# Schwanniomyces etchellsii proteome three hours after transfer to seawater-based versus freshwater YPD medium

Schwanniomyces etchellsii is a halotolerant yeast that performs some biocatalytic reactions better in seawater than in freshwater. Cells grown in ordinary YPD were split into YPD made with either Mediterranean seawater (about 4% salts, mostly sodium chloride) or freshwater, then harvested three hours later. The comparison captures the early response to a hyperosmotic, salt-rich shift. The genome is unsequenced, so proteins were identified through homologues in related yeasts.

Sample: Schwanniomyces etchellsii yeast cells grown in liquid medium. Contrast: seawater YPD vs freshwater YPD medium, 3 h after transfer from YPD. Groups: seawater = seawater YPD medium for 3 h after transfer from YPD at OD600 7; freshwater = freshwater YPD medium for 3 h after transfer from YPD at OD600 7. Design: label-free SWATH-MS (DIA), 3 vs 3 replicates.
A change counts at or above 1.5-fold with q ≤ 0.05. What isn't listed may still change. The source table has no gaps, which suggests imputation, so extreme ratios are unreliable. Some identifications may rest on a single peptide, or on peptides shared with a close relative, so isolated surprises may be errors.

Of 1298 proteins tested, 14 were higher and 27 lower in “seawater” than in “freshwater”.

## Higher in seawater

| gene | protein | organism | fold change | q |
| --- | --- | --- | --- | --- |
| CORT_0B00530 | Superoxide dismutase [Cu-Zn] | Candida orthopsilosis | 3.2x | 0.02 |
| Piso0_003112 | Superoxide dismutase [Cu-Zn] | Pichia sorbitophila | 2.2x | 0.007 |
| ENA1 | P-type Na(+) transporter | Debaryomyces hansenii | 2x | 0.02 |
| Piso0_002546 | Lipoyl synthase, mitochondrial | Pichia sorbitophila | 1.9x | 0.002 |
| KLLA0_F00440g | KLLA0F00440p | Kluyveromyces lactis | 1.8x | 0.001 |
| CANTEDRAFT_112531 | Glyceraldehyde-3-phosphate dehydrogenase | Candida tenuis | 1.7x | 0.03 |
| DEHA2A13992g | DEHA2A13992p | Debaryomyces hansenii | 1.7x | 0.001 |
| PICST_73480 | Regulation of redox homeostasis | Scheffersomyces stipitis | 1.6x | 0.003 |
| HMPREF1120_00550 | Peroxidase | Exophiala dermatitidis | 1.6x | 0.003 |
| AWRI3580_g324 | Adenylyl-sulfate kinase | Hanseniaspora uvarum | 1.6x | 0.005 |
| Piso0_005183 | Piso0_005183 protein | Pichia sorbitophila | 1.5x | 0.005 |
| Q1W5W1 | non-chaperonin molecular chaperone ATPase | Komagataella pastoris | 1.5x | 0.02 |
| CTRG_00928 | 5-methyltetrahydropteroyltriglutamate--homocysteine S-methyltransferase | Candida tropicalis | 1.5x | 0.03 |
| Piso0_000278 | Sulfate adenylyltransferase | Pichia sorbitophila | 1.5x | 0.007 |

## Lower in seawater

| gene | description | organism | fold change | q |
| --- | --- | --- | --- | --- |
| MPUL0C08720 | Thiamine thiazole synthase | Metschnikowia aff. | 65x | 0.001 |
| THI4 | Thiamine thiazole synthase | Candida orthopsilosis | 36x | 0.001 |
| THI4 | Thiamine thiazole synthase | Meyerozyma guilliermondii | 18x | 0.003 |
| KLLA0_C19085g | 4-amino-5-hydroxymethyl-2-methylpyrimidine phosphate synthase | Kluyveromyces lactis | 11x | 0.001 |
| Piso0_001626 | Polyadenylate-binding protein | Pichia sorbitophila | 6.5x | 0.001 |
| KLTH0G19536g | L-lactate dehydrogenase | Lachancea thermotolerans | 5.5x | 0.007 |
| S6E968 |  |  | 3.7x | 0.02 |
| DEHA2F01342g | glutaminase | Debaryomyces hansenii | 2.6x | 0.001 |
| Cd36_31680 | Adenylosuccinate lyase | Candida dubliniensis | 2.3x | 0.04 |
| DEHA2D01452g | ferric-chelate reductase (NADPH) | Debaryomyces hansenii | 2.1x | 0.005 |
| BN1211_2452 | Glutathione peroxidase | Cyberlindnera jadinii | 2.1x | 0.02 |
| PGUG_00562 | Serine/threonine-protein phosphatase | Meyerozyma guilliermondii | 2x | 0.01 |
| Piso0_000914 | Guanylate kinase | Pichia sorbitophila | 2x | 0.001 |
| CANTEDRAFT_95315 | 60S ribosomal protein L35 | Candida tenuis | 1.9x | 0.03 |
| HPODL_02867 | Carbamoyl phosphate synthase arginine-specific large chain | Ogataea parapolymorpha | 1.9x | 0.007 |
| CPA2 | Carbamoyl phosphate synthase arginine-specific large chain | Candida albicans | 1.9x | 0.001 |
| Piso0_000971 | Nucleolar protein 56 | Pichia sorbitophila | 1.7x | 0.006 |
| Piso0_001595 | H/ACA ribonucleoprotein complex subunit CBF5 | Pichia sorbitophila | 1.7x | 0.03 |
| W97_04235 | glutamine--fructose-6-phosphate transaminase (isomerizing) | Coniosporium apollinis | 1.6x | 0.006 |
| Piso0_004148 | 13 kDa ribonucleoprotein-associated protein | Pichia sorbitophila | 1.6x | 0.02 |
| HET1 | Protein involved in nonallelic heterokaryon incompatibility | Scheffersomyces stipitis | 1.6x | 0.02 |
| ATY40_BA7500236 | BA75_00236T0 | Komagataella pastoris | 1.6x | 0.03 |
| DEHA2E08932g | V-type proton ATPase subunit D | Debaryomyces hansenii | 1.6x | 0.003 |
| CANTEDRAFT_105980 | ARF/SAR superfamily protein | Candida tenuis | 1.6x | 0.009 |
| TIF32 | Eukaryotic translation initiation factor 3 subunit A | Wickerhamomyces ciferrii | 1.5x | 0.007 |
| GFA1 | glutamine--fructose-6-phosphate transaminase (isomerizing) | Wickerhamomyces ciferrii | 1.5x | 0.006 |
| CTRG_03780 | rRNA 2'-O-methyltransferase fibrillarin | Candida tropicalis | 1.5x | 0.01 |

Cu-Zn superoxide dismutases, a peroxidase and a homologue of the Ena1 P-type sodium-exporting ATPase are higher in seawater, consistent with ion extrusion and an oxidative stress response. The sulfate assimilation enzymes adenylyl-sulfate kinase and sulfate adenylyltransferase also rise. The largest decreases are in thiamine biosynthesis enzymes, namely thiamine thiazole synthase homologues and a pyrimidine phosphate synthase, alongside several nucleolar ribosome-biogenesis proteins.